# Proteome of untreated Escherichia coli Ec723 TMN-selected variant biofilms (rows 1–253 of 2537)

A rifampicin-resistant variant of Escherichia coli isolate Ec723 was selected in biofilms exposed for a month to TMN, a cationic alkyl-triamine biocide. Biofilms of the variant were grown at 20 °C and given a 24 h mock treatment without biocide. Whole cells were then harvested and lysed.

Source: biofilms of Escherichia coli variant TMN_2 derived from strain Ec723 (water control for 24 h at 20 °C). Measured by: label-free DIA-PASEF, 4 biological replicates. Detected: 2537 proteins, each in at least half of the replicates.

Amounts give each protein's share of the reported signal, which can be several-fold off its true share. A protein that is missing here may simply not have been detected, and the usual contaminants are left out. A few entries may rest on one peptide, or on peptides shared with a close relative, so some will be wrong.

- cspA (Cold shock protein CspA) [P0A9X9]: 12000 ppm
- hupA (DNA-binding protein HU-alpha) [P0ACF0]: 11000 ppm
- rplQ (Large ribosomal subunit protein bL17) [P0AG44]: 11000 ppm
- ompA (Outer membrane protein A) [P0A910]: 9800 ppm
- rpsP (Small ribosomal subunit protein bS16) [P0A7T3]: 9500 ppm
- rplA (Large ribosomal subunit protein uL1) [P0A7L0]: 9100 ppm
- osmY (Osmotically-inducible protein Y) [P0AFH8]: 8400 ppm
- eno (Enolase) [P0A6P9]: 8400 ppm
- rplF (Large ribosomal subunit protein uL6) [P0AG55]: 8100 ppm
- gapA (Glyceraldehyde-3-phosphate dehydrogenase A) [P0A9B2]: 8000 ppm
- tufA/tufB (Elongation factor Tu 1) [P0CE47]: 7900 ppm
- rpsI (Small ribosomal subunit protein uS9) [P0A7X3]: 7500 ppm
- rplC (Large ribosomal subunit protein uL3) [P60438]: 7000 ppm
- hns (DNA-binding protein H-NS) [P0ACF8]: 7000 ppm
- fliC (Flagellin) [P04949]: 6800 ppm
- rpsD (Small ribosomal subunit protein uS4) [P0A7V8]: 6400 ppm
- cspE (Cold shock-like protein CspE) [P0A972]: 6400 ppm
- cspC (Cold shock-like protein CspC) [P0A9Y6]: 6100 ppm
- rplY (Large ribosomal subunit protein bL25) [P68919]: 6100 ppm
- rplL (Large ribosomal subunit protein bL12) [P0A7K2]: 6000 ppm
- pflB (Formate acetyltransferase 1) [P09373]: 6000 ppm
- atpD (ATP synthase subunit beta) [P0ABB4]: 5800 ppm
- rpmD (Large ribosomal subunit protein uL30) [P0AG51]: 5700 ppm
- fusA (Elongation factor G) [P0A6M8]: 5600 ppm
- mdh (Malate dehydrogenase) [P61889]: 5600 ppm
- rpsE (Small ribosomal subunit protein uS5) [P0A7W1]: 5500 ppm
- rpsR (Small ribosomal subunit protein bS18) [P0A7T7]: 5500 ppm
- rplB (Large ribosomal subunit protein uL2) [P60422]: 5300 ppm
- rpsT (Small ribosomal subunit protein bS20) [P0A7U7]: 4800 ppm
- rplI (Large ribosomal subunit protein bL9) [P0A7R1]: 4700 ppm
- rpsB (Small ribosomal subunit protein uS2) [P0A7V0]: 4700 ppm
- rplU (Large ribosomal subunit protein bL21) [P0AG48]: 4600 ppm
- ndk (Nucleoside diphosphate kinase) [P0A763]: 4600 ppm
- rpsF (Small ribosomal subunit protein bS6) [P02358]: 4600 ppm
- sra (Stationary-phase-induced ribosome-associated protein) [P68191]: 4500 ppm
- adhE (Bifunctional aldehyde-alcohol dehydrogenase AdhE) [P0A9Q7]: 4300 ppm
- gpmA (2,3-bisphosphoglycerate-dependent phosphoglycerate mutase) [P62707]: 4200 ppm
- rpsG (Small ribosomal subunit protein uS7) [P02359]: 4200 ppm
- tig (Trigger factor) [P0A850]: 4100 ppm
- rpsA (Small ribosomal subunit protein bS1) [P0AG67]: 4100 ppm
- atpA (ATP synthase subunit alpha) [P0ABB0]: 4000 ppm
- skp (Chaperone protein Skp) [P0AEU7]: 4000 ppm
- groEL (Chaperonin GroEL) [P0A6F5]: 4000 ppm
- pgk (Phosphoglycerate kinase) [P0A799]: 3900 ppm
- frr (Ribosome-recycling factor) [P0A805]: 3900 ppm
- adk (Adenylate kinase) [P69441]: 3800 ppm
- icd (Isocitrate dehydrogenase [NADP]) [P08200]: 3800 ppm
- aspA (Aspartate ammonia-lyase) [P0AC38]: 3700 ppm
- rpsJ (Small ribosomal subunit protein uS10) [P0A7R5]: 3700 ppm
- rpsK (Small ribosomal subunit protein uS11) [P0A7R9]: 3600 ppm
- accB (Biotin carboxyl carrier protein of acetyl-CoA carboxylase) [P0ABD8]: 3600 ppm
- rplJ (Large ribosomal subunit protein uL10) [P0A7J3]: 3600 ppm
- rpsM (Small ribosomal subunit protein uS13) [P0A7S9]: 3600 ppm
- tsf (Elongation factor Ts) [P0A6P1]: 3600 ppm
- rplK (Large ribosomal subunit protein uL11) [P0A7J7]: 3500 ppm
- yahO (Uncharacterized protein YahO) [P75694]: 3500 ppm
- rpmA (Large ribosomal subunit protein bL27) [P0A7L8]: 3400 ppm
- rplD (Large ribosomal subunit protein uL4) [P60723]: 3400 ppm
- rpmB (Large ribosomal subunit protein bL28) [P0A7M2]: 3400 ppm
- yjdN (Protein YjdN) [P16681]: 3400 ppm
- rplS (Large ribosomal subunit protein bL19) [P0A7K6]: 3400 ppm
- rpoB (DNA-directed RNA polymerase subunit beta) [P0A8V2]: 3300 ppm
- ihfB (Integration host factor subunit beta) [P0A6Y1]: 3300 ppm
- kbp (Potassium binding protein Kbp) [P0ADE6]: 3300 ppm
- yjbJ (UPF0337 protein YjbJ) [P68206]: 3300 ppm
- purA (Adenylosuccinate synthetase) [P0A7D4]: 3200 ppm
- fbaA (Fructose-bisphosphate aldolase class 2) [P0AB71]: 3200 ppm
- sucC (Succinate--CoA ligase [ADP-forming] subunit beta) [P0A836]: 3200 ppm
- rplX (Large ribosomal subunit protein uL24) [P60624]: 3200 ppm
- rpsC (Small ribosomal subunit protein uS3) [P0A7V3]: 3200 ppm
- wrbA (NAD(P)H dehydrogenase (quinone)) [P0A8G6]: 3200 ppm
- rplE (Large ribosomal subunit protein uL5) [P62399]: 3100 ppm
- aceA (Isocitrate lyase) [P0A9G6]: 3100 ppm
- ompX (Outer membrane protein X) [P0A917]: 3000 ppm
- mglB (D-galactose/methyl-galactoside binding periplasmic protein MglB) [P0AEE5]: 3000 ppm
- galU (UTP--glucose-1-phosphate uridylyltransferase) [P0AEP3]: 2900 ppm
- rpoC (DNA-directed RNA polymerase subunit beta') [P0A8T7]: 2900 ppm
- gadA (Glutamate decarboxylase alpha) [P69908]: 2800 ppm
- pepD (Cytosol non-specific dipeptidase) [P15288]: 2800 ppm
- sucD (Succinate--CoA ligase [ADP-forming] subunit alpha) [P0AGE9]: 2800 ppm
- upp (Uracil phosphoribosyltransferase) [P0A8F0]: 2700 ppm
- ompF (Outer membrane porin F) [P02931]: 2700 ppm
- rplO (Large ribosomal subunit protein uL15) [P02413]: 2600 ppm
- fabI (Enoyl-[acyl-carrier-protein] reductase [NADH] FabI) [P0AEK4]: 2600 ppm
- tnaA (Tryptophanase) [P0A853]: 2600 ppm
- glyA (Serine hydroxymethyltransferase) [P0A825]: 2600 ppm
- cspB (Cold shock-like protein CspB) [P36995]: 2500 ppm
- talB (Transaldolase B) [P0A870]: 2500 ppm
- dnaK (Chaperone protein DnaK) [P0A6Y8]: 2500 ppm
- pykF (Pyruvate kinase I) [P0AD61]: 2500 ppm
- rpsU (Small ribosomal subunit protein bS21) [P68679]: 2500 ppm
- gadC (Glutamate/gamma-aminobutyrate antiporter) [P63235]: 2400 ppm
- ihfA (Integration host factor subunit alpha) [P0A6X7]: 2400 ppm
- pnp (Polyribonucleotide nucleotidyltransferase) [P05055]: 2400 ppm
- aceE (Pyruvate dehydrogenase E1 component) [P0AFG8]: 2400 ppm
- acpP (Acyl carrier protein) [P0A6A8]: 2300 ppm
- pfkA (ATP-dependent 6-phosphofructokinase isozyme 1) [P0A796]: 2300 ppm
- efp (Elongation factor P) [P0A6N4]: 2300 ppm
- ompC (Outer membrane porin C) [P06996]: 2300 ppm
- aceF (Dihydrolipoyllysine-residue acetyltransferase component of pyruvate dehydrogenase complex) [P06959]: 2300 ppm
- purC (Phosphoribosylaminoimidazole-succinocarboxamide synthase) [P0A7D7]: 2200 ppm
- rplM (Large ribosomal subunit protein uL13) [P0AA10]: 2200 ppm
- rplN (Large ribosomal subunit protein uL14) [P0ADY3]: 2200 ppm
- trxA (Thioredoxin 1) [P0AA25]: 2200 ppm
- fkpA (FKBP-type peptidyl-prolyl cis-trans isomerase FkpA) [P45523]: 2200 ppm
- ydcL (Uncharacterized lipoprotein YdcL) [P64451]: 2100 ppm
- tpiA (Triosephosphate isomerase) [P0A858]: 2100 ppm
- yfcZ (UPF0381 protein YfcZ) [P0AD33]: 2100 ppm
- sodA (Superoxide dismutase [Mn]) [P00448]: 2100 ppm
- elaB (Protein ElaB) [P0AEH5]: 2100 ppm
- fklB (FKBP-type 22 kDa peptidyl-prolyl cis-trans isomerase) [P0A9L3]: 2100 ppm
- gltI (Glutamate/aspartate import solute-binding protein) [P37902]: 2100 ppm
- rplV (Large ribosomal subunit protein uL22) [P61175]: 2000 ppm
- crr (PTS system glucose-specific EIIA component) [P69783]: 2000 ppm
- bipA (Large ribosomal subunit assembly factor BipA) [P0DTT0]: 2000 ppm
- rpoA (DNA-directed RNA polymerase subunit alpha) [P0A7Z4]: 2000 ppm
- deaD (ATP-dependent RNA helicase DeaD) [P0A9P6]: 2000 ppm
- arcA (Aerobic respiration control protein ArcA) [P0A9Q1]: 1900 ppm
- ahpC (Alkyl hydroperoxide reductase C) [P0AE08]: 1900 ppm
- oppA (Periplasmic oligopeptide-binding protein OppA) [P23843]: 1900 ppm
- gltA (Citrate synthase) [P0ABH7]: 1900 ppm
- dppA (Dipeptide-binding protein) [P23847]: 1800 ppm
- rplR (Large ribosomal subunit protein uL18) [P0C018]: 1800 ppm
- luxS (S-ribosylhomocysteine lyase) [P45578]: 1800 ppm
- rpmF (Large ribosomal subunit protein bL32) [P0A7N4]: 1800 ppm
- yqjD (Uncharacterized protein YqjD) [P64581]: 1800 ppm
- ptsI (Phosphoenolpyruvate-protein phosphotransferase) [P08839]: 1800 ppm
- cysK (Cysteine synthase A) [P0ABK5]: 1800 ppm
- rraA (Regulator of ribonuclease activity A) [P0A8R0]: 1800 ppm
- rpmG (Large ribosomal subunit protein bL33) [P0A7N9]: 1800 ppm
- prs (Ribose-phosphate pyrophosphokinase) [P0A717]: 1700 ppm
- rho (Transcription termination factor Rho) [P0AG30]: 1700 ppm
- lrp (Leucine-responsive regulatory protein) [P0ACJ0]: 1700 ppm
- thrS (Threonine--tRNA ligase) [P0A8M3]: 1700 ppm
- rpsO (Small ribosomal subunit protein uS15) [P0ADZ4]: 1700 ppm
- gpt (Xanthine-guanine phosphoribosyltransferase) [P0A9M5]: 1700 ppm
- pta (Phosphate acetyltransferase) [P0A9M8]: 1700 ppm
- rbsB (Ribose import binding protein RbsB) [P02925]: 1700 ppm
- cspG (Cold shock-like protein CspG) [P0A978]: 1700 ppm
- rpsH (Small ribosomal subunit protein uS8) [P0A7W7]: 1700 ppm
- sucB (Dihydrolipoyllysine-residue succinyltransferase component of 2-oxoglutarate dehydrogenase complex) [P0AFG6]: 1600 ppm
- aspC (Aspartate aminotransferase) [P00509]: 1600 ppm
- ydcS (Bifunctional polyhydroxybutyrate synthase / ABC transporter periplasmic binding protein) [P76108]: 1600 ppm
- grxC (Glutaredoxin 3) [P0AC62]: 1600 ppm
- ridA (2-iminobutanoate/2-iminopropanoate deaminase) [P0AF93]: 1600 ppm
- pykA (Pyruvate kinase II) [P21599]: 1600 ppm
- yhbY (RNA-binding protein YhbY) [P0AGK4]: 1600 ppm
- purD (Phosphoribosylamine--glycine ligase) [P15640]: 1600 ppm
- infB (Translation initiation factor IF-2) [P0A705]: 1600 ppm
- asnS (Asparagine--tRNA ligase) [P0A8M0]: 1600 ppm
- hslU (ATP-dependent protease ATPase subunit HslU) [P0A6H5]: 1600 ppm
- adhP (Alcohol dehydrogenase, propanol-preferring) [P39451]: 1600 ppm
- lpp (Major outer membrane lipoprotein Lpp) [P69776]: 1600 ppm
- ackA (Acetate kinase) [P0A6A3]: 1600 ppm
- tpx (Thiol peroxidase) [P0A862]: 1500 ppm
- yajC (Sec translocon accessory complex subunit YajC) [P0ADZ7]: 1500 ppm
- yihI (Der GTPase-activating protein YihI) [P0A8H6]: 1500 ppm
- cydA (Cytochrome bd-I ubiquinol oxidase subunit 1) [P0ABJ9]: 1500 ppm
- crl (Sigma factor-binding protein Crl) [P24251]: 1500 ppm
- gnd (6-phosphogluconate dehydrogenase, decarboxylating) [P00350]: 1500 ppm
- deoB (Phosphopentomutase) [P0A6K6]: 1500 ppm
- atpG (ATP synthase gamma chain) [P0ABA6]: 1500 ppm
- yaeH (UPF0325 protein YaeH) [P62768]: 1500 ppm
- fruA (PTS system fructose-specific EIIB'BC component) [P20966]: 1500 ppm
- astC (Succinylornithine transaminase) [P77581]: 1400 ppm
- accC (Biotin carboxylase) [P24182]: 1400 ppm
- ppa (Inorganic pyrophosphatase) [P0A7A9]: 1400 ppm
- sdhA (Succinate dehydrogenase flavoprotein subunit) [P0AC41]: 1400 ppm
- yiaF (Uncharacterized protein YiaF) [P0ADK0]: 1400 ppm
- yebF (Protein YebF) [P33219]: 1400 ppm
- rpsL (Small ribosomal subunit protein uS12) [P0A7S3]: 1300 ppm
- uspF (Universal stress protein F) [P37903]: 1300 ppm
- tolB (Tol-Pal system protein TolB) [P0A855]: 1300 ppm
- groES (Co-chaperonin GroES) [P0A6F9]: 1300 ppm
- gmhA (Phosphoheptose isomerase) [P63224]: 1300 ppm
- manX (PTS system mannose-specific EIIAB component) [P69797]: 1300 ppm
- tcyJ (L-cystine-binding protein TcyJ) [P0AEM9]: 1300 ppm
- glnB (Nitrogen regulatory protein P-II 1) [P0A9Z1]: 1300 ppm
- sspA (Stringent starvation protein A) [P0ACA3]: 1300 ppm
- fruK (1-phosphofructokinase) [P0AEW9]: 1300 ppm
- ppnP (Pyrimidine/purine nucleoside phosphorylase) [P0C037]: 1300 ppm
- mreB (Cell shape-determining protein MreB) [P0A9X4]: 1300 ppm
- carA (Carbamoyl phosphate synthase small chain) [P0A6F1]: 1300 ppm
- ettA (Energy-dependent translational throttle protein EttA) [P0A9W3]: 1300 ppm
- yajQ (Nucleotide-binding protein YajQ) [P0A8E7]: 1300 ppm
- argT (Lysine/arginine/ornithine-binding periplasmic protein) [P09551]: 1300 ppm
- tdh (L-threonine 3-dehydrogenase) [P07913]: 1300 ppm
- rpsN (Small ribosomal subunit protein uS14) [P0AG59]: 1200 ppm
- kdsA (2-dehydro-3-deoxyphosphooctonate aldolase) [P0A715]: 1200 ppm
- rpsS (Small ribosomal subunit protein uS19) [P0A7U3]: 1200 ppm
- glnA (Glutamine synthetase) [P0A9C5]: 1200 ppm
- uspG (Universal stress protein UP12) [P39177]: 1200 ppm
- eda (KHG/KDPG aldolase) [P0A955]: 1200 ppm
- grcA (Autonomous glycyl radical cofactor) [P68066]: 1200 ppm
- ybgS (Uncharacterized protein YbgS) [P0AAV6]: 1200 ppm
- nfuA (Fe/S biogenesis protein NfuA) [P63020]: 1200 ppm
- rraB (Regulator of ribonuclease activity B) [P0AF90]: 1200 ppm
- yfiF (Uncharacterized tRNA/rRNA methyltransferase YfiF) [P0AGJ5]: 1200 ppm
- fur (Ferric uptake regulation protein) [P0A9A9]: 1200 ppm
- ppiB (Peptidyl-prolyl cis-trans isomerase B) [P23869]: 1200 ppm
- pckA (Phosphoenolpyruvate carboxykinase (ATP)) [P22259]: 1200 ppm
- yeaG (Serine/threonine kinase YeaG) [P0ACY3]: 1200 ppm
- hflC (Modulator of FtsH protease HflC) [P0ABC3]: 1100 ppm
- purH (Bifunctional purine biosynthesis protein PurH) [P15639]: 1100 ppm
- kbl (2-amino-3-ketobutyrate coenzyme A ligase) [P0AB77]: 1100 ppm
- fruB (Multiphosphoryl transfer protein) [P69811]: 1100 ppm
- ompW (Outer membrane protein W) [P0A915]: 1100 ppm
- guaB (Inosine-5'-monophosphate dehydrogenase) [P0ADG7]: 1100 ppm
- galF (UTP--glucose-1-phosphate uridylyltransferase) [P0AAB6]: 1100 ppm
- ychF (Ribosome-binding ATPase YchF) [P0ABU2]: 1100 ppm
- ftsH (ATP-dependent zinc metalloprotease FtsH) [P0AAI3]: 1100 ppm
- gabT (4-aminobutyrate aminotransferase GabT) [P22256]: 1100 ppm
- fabB (3-oxoacyl-[acyl-carrier-protein] synthase 1) [P0A953]: 1100 ppm
- recA (Protein RecA) [P0A7G6]: 1100 ppm
- hupB (DNA-binding protein HU-beta) [P0ACF4]: 1100 ppm
- carB (Carbamoyl phosphate synthase large chain) [P00968]: 1100 ppm
- fabG (3-oxoacyl-[acyl-carrier-protein] reductase FabG) [P0AEK2]: 1100 ppm
- glnH (Glutamine-binding periplasmic protein) [P0AEQ3]: 1100 ppm
- sodB (Superoxide dismutase [Fe]) [P0AGD3]: 1100 ppm
- aceB (Malate synthase A) [P08997]: 1100 ppm
- manZ (PTS system mannose-specific EIID component) [P69805]: 1100 ppm
- gstB (Glutathione S-transferase GstB) [P0ACA7]: 1100 ppm
- nusA (Transcription termination/antitermination protein NusA) [P0AFF6]: 1100 ppm
- purF (Amidophosphoribosyltransferase) [P0AG16]: 1100 ppm
- fldA (Flavodoxin 1) [P61949]: 1100 ppm
- lpdA (Dihydrolipoyl dehydrogenase) [P0A9P0]: 1100 ppm
- pyrG (CTP synthase) [P0A7E5]: 1100 ppm
- cbpA (Curved DNA-binding protein) [P36659]: 1100 ppm
- sdhB (Succinate dehydrogenase iron-sulfur subunit) [P07014]: 1000 ppm
- yciI (Protein YciI) [P0AB55]: 1000 ppm
- bamC (Outer membrane protein assembly factor BamC) [P0A903]: 1000 ppm
- fabF (3-oxoacyl-[acyl-carrier-protein] synthase 2) [P0AAI5]: 1000 ppm
- metK (S-adenosylmethionine synthase) [P0A817]: 1000 ppm
- yahK (Aldehyde reductase YahK) [P75691]: 1000 ppm
- infC (Translation initiation factor IF-3) [P0A707]: 1000 ppm
- ssb (Single-stranded DNA-binding protein) [P0AGE0]: 1000 ppm
- deoC (Deoxyribose-phosphate aldolase) [P0A6L0]: 1000 ppm
- lysS (Lysine--tRNA ligase) [P0A8N3]: 1000 ppm
- malE (Maltose/maltodextrin-binding periplasmic protein) [P0AEX9]: 1000 ppm
- nusB (Transcription antitermination protein NusB) [P0A780]: 1000 ppm
- lon (Lon protease) [P0A9M0]: 1000 ppm
- minD (Septum site-determining protein MinD) [P0AEZ3]: 1000 ppm
- ftsZ (Cell division protein FtsZ) [P0A9A6]: 990 ppm
- tktA (Transketolase 1) [P27302]: 990 ppm
- crp (DNA-binding transcriptional dual regulator CRP) [P0ACJ8]: 990 ppm
- nusG (Transcription termination/antitermination protein NusG) [P0AFG0]: 980 ppm
- ydgH (Protein YdgH) [P76177]: 980 ppm
- ygiW (Protein YgiW) [P0ADU5]: 970 ppm
- yccJ (Uncharacterized protein YccJ) [P0AB14]: 970 ppm
- clpB (Chaperone protein ClpB) [P63284]: 970 ppm
- ydgJ (Uncharacterized oxidoreductase YdgJ) [P77376]: 960 ppm
- sucA (2-oxoglutarate dehydrogenase E1 component) [P0AFG3]: 960 ppm
- osmE (Osmotically-inducible putative lipoprotein OsmE) [P0ADB1]: 950 ppm

Cold shock protein CspA tops the list, ahead of HU, ribosomal protein bL17 and OmpA, which fits growth at 20 °C. Flagellin FliC and the stress protein OsmY are also among the most abundant proteins. Central metabolic enzymes such as enolase, GAPDH and malate dehydrogenase rank high.